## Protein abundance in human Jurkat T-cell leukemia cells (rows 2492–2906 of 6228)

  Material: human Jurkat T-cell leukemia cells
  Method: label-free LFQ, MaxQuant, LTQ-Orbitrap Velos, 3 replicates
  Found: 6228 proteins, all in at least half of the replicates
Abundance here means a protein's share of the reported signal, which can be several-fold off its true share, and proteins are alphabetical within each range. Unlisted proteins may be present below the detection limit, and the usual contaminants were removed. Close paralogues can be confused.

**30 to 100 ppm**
  AAR2
  AARSD1
  ABHD12
  ABLIM1
  ABT1
  ACOT13
  ACOT8
  ACOX3
  ACTR1B
  ADD1
  ADPGK
  ALDH4A1
  ALDH5A1
  ALG2
  ANKLE2
  ARID4A
  ARL1
  ARL2BP
  ARL3
  ARL6
  ARL6IP5
  ARL8B
  ARMC10
  ARMC8
  ARRB1
  ASF1B
  ATAD2B
  ATE1
  ATP5MJ
  ATPAF1
  cDNA FLJ43800 fis, clone TESTI4000349, highly similar to E3 ubiquitin-protein ligase HECTD1 (B3KWT6)
  Chitinase domain-containing protein 1 (B4DN31)
  cDNA FLJ59606, highly similar to Protein regulator of cytokinesis 1 (B4E238)
  BACC1
  BCKDHA
  BDH2
  BICD1
  BLM
  BPTF
  BRK1
  C12orf57
  C1orf50
  CAND2
  CASP2
  CASP7
  CASP8
  CBX8
  CCDC90B
  CCDC93
  CD3D
  CD82
  CDC123
  CDC27
  CDC42BPA
  CDK8
  CDKAL1
  CDKN2AIP
  CENPK
  CHAC2
  CHAF1A
  CHCHD4
  CHD8
  CHEK2
  CHMP4B
  CIRBP
  CKAP4
  CLPX
  CNOT3
  CNPY2
  COG2
  COG3
  COG7
  COMMD2
  COMMD4
  COMMD8
  COX5B
  CPSF7
  CTNNA1
  CWF19L1
  CYB5R1
  CYP20A1
  DCTN3
  DCXR
  DDAH2
  DDB2
  DDX27
  DDX60
  DERA
  DHX33
  DIDO1
  DLG1
  DLST
  DNAJC5
  DNTTIP2
  DOP1B
  DPP9
  DPY30
  DSCC1
  DUSP12
  DYNC1LI2
  DYNLRB1
  EDF1
  EEA1
  EIF2B4
  EIF2B5
  EIF4B
  EIF4G3
  EIPR1
  ELMOD2
  ELP3
  EMC2
  EMC4
  EMC8
  EMD
  EML4
  ENDOD1
  EP400
  ERCC4
  ERGIC2
  ERLIN1
  ESF1
  ETS1
  EXOC3
  EXOC8
  EXOSC8
  EZH2
  FADS1
  FAHD1
  FAHD2A/FAHD2B
  FANCD2
  FBXL18
  FBXO22
  FGFR1OP2
  FHOD1
  FLAD1
  FLOT1
  FOXRED1
  FUT8
  GCLM
  GDAP1
  GGA1
  GIMAP7
  GIT2
  GLTP
  GMFB
  GNAO1
  GOLPH3
  GOSR1
  GRK6
  GRSF1
  GSS
  GSTM2
  GTF2E1
  GTF3C2
  GTF3C3
  GYG1
  HAUS3
  HDHD3
  HECTD3
  HERC2
  HERC5
  HLTF
  HMCES
  HMG20A
  HMMR
  HSD17B12
  HSPA6
  HZGJ
  IKBKB
  INTS6
  ISG20L2
  ISOC2
  ISY1
  ITPK1
  ITPR3
  KDM3B
  KIF22
  KLC2
  KLC4
  KNL1
  L2HGDH
  LACTB
  LAMTOR1
  LAS1L
  LDAH
  LGALS3BP
  LNPK
  LPCAT1
  LSG1
  LSM14B
  LSM6
  LTN1
  LYPLA2
  LYPLAL1
  MAD1L1
  MAEA
  MAP4K1
  MAPK14
  MAPK9
  MAPKAPK3
  MBD2
  MBOAT7
  MCAT
  MCCC1
  MCCC2
  MECP2
  MEMO1
  MEPCE
  MFGE8
  MIA3
  MIER1
  MIX23
  MNAT1
  MORF4L2
  MPG
  MRPL13
  MRPL15
  MRPL44
  MRPL49
  MRPS30
  MTCH1
  MTMR6
  MTPAP
  MYO5A
  NAA16
  NAA25
  NAXD
  NCK2
  NCOA5
  NDC80
  NDUFA6
  NDUFAF4
  NDUFB4
  NDUFB8
  NECAP2
  NELFA
  NELFE
  NFS1
  NFYA
  NME7
  NQO2
  NSMCE3
  NSMCE4A
  NTPCR
  NUB1
  NUDCD2
  NUDT15
  NUP153
  NUP88
  NUSAP1
  OPLAH
  OTUD6B
  OTULIN
  OXSM
  PAIP1
  PAK1
  PAK1IP1
  PAXBP1
  PDCD10
  PDE12
  PDLIM5
  PEF1
  PELO
  PELP1
  PFKFB2
  PGGT1B
  PGM2L1
  PGP
  PGPEP1
  PHC2
  PHF10
  PHF2
  PI4K2A
  PIK3CA
  PIP4K2C
  POFUT1
  POLA2
  POLR1A
  POLR1F
  POLR2D
  PPP1R11
  PPP2R5E
  PPP4R1
  PPP6R2
  PRKCI
  PRKD2
  PSMD10
  PTBP3
  PTK2
  PURA
  PUS1
  PYGL
  QKI
  RAB27A
  RAB29
  RAB43
  RAB4B
  RAD23A
  RANBP9
  RBM17
  RBM19
  RBM22
  RBM27
  RDH11
  RFTN1
  RHEB
  RIGI
  RIOX2
  RIPK1
  RMC1
  RMDN1
  RPE/RPEL1
  RPL36A
  RPS15
  RPS26/RPS26P11
  RPS29
  RPS6KB1
  RRBP1
  RSBN1
  RSF1
  RSRC2
  SAP18
  SARS2
  SATB1
  SBDS
  SCAMP3
  SDHC
  SEC14L2
  SELENOH
  SEPTIN8
  SETD7
  SIRT2
  SIRT5
  SKA1
  SKAP1
  SLC38A2
  SLC4A1AP
  SLC7A1
  SLC7A2
  SLIRP
  SNRNP27
  SORBS3
  SPCS3
  SRA1
  SSU72
  STING1
  SYPL1
  SYTL1
  TACC3
  TACO1
  TAF2
  TARS2
  TATDN3
  TBC1D10B
  TBC1D13
  TBC1D5
  TDP2
  TERF2IP
  TEX264
  TIMELESS
  TIMM23B/TIMM23
  TLE3
  TLE5
  TMED1
  TMED9
  TMEM70
  TMEM97
  TOR3A
  TPMT
  TRA2A
  TRAM1
  TRAPPC1
  TRIM21
  TRMT5
  TSC2
  TSPYL1
  TSTD1
  TTC27
  TTC5
  TUBA4A
  TUBB6
  UBASH3B
  UBE2D3/UBE2D2
  UBE2S
  UNC119B
  UQCC2
  USP13
  USP16
  USP34
  USP4
  USP8
  UTP25
  UTP6
  VARS2
  VKORC1L1
  VLDLR
  VPS11
  VPS13A
  VPS18
  VPS37B
  VPS45
  WASHC5
  WDR18
  WDR41
  WIPI2
  YARS2
  YOD1
  YTHDC2
  YTHDF2
  ZBTB40
  ZC3H15
  ZC3H18
  ZC3HC1
  ZFR
  ZMAT2